Title: Protein AHNAK2 (AHNAK2) in Macaca mulatta

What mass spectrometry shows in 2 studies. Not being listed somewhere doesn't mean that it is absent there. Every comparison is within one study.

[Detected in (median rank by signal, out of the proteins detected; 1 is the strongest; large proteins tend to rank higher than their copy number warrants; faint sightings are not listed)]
skin of back  no. 440 of 5300 (1 study)
carotid artery  no. 820 of 4500 (1 study)
cecum  no. 1000 of 6500 (1 study)
aortic arch  no. 1100 of 4800 (1 study)
fallopian tube  no. 1500 of 6400 (1 study)
ileocecum  no. 1400 of 5300 (1 study)
lung  no. 1600 of 6200 (1 study)
stomach  no. 1700 of 6600 (1 study)
femoral vein  no. 1200 of 3300 (1 study)
uterus  no. 1500 of 4800 (1 study)
hypothalamus  no. 1700 of 6100 (1 study)
hippocampus  no. 1800 of 5800 (1 study)
facial skin  no. 1500 of 3400 (1 study)
femoral artery  no. 1500 of 3500 (1 study)
supramarginal gyrus  no. 2000 of 6200 (1 study)
duodenum  no. 2000 of 5900 (1 study)
ovary  no. 2000 of 4400 (1 study)
kidney  no. 2400 of 5900 (1 study)
frontal pole  no. 2500 of 6000 (1 study)
thyroid gland  no. 2400 of 5000 (1 study)
superior temporal gyrus  no. 2700 of 6000 (1 study)
pancreas  no. 2600 of 5300 (1 study)
adrenal gland  no. 3100 of 7100 (1 study)
spleen  no. 3100 of 6400 (1 study)
thymus  no. 3300 of 6800 (1 study)

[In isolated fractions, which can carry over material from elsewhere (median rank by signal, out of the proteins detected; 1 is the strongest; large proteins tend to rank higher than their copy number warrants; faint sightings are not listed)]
prefrontal cortex, heat-stable fraction  no. 230 of 1200 (1 study)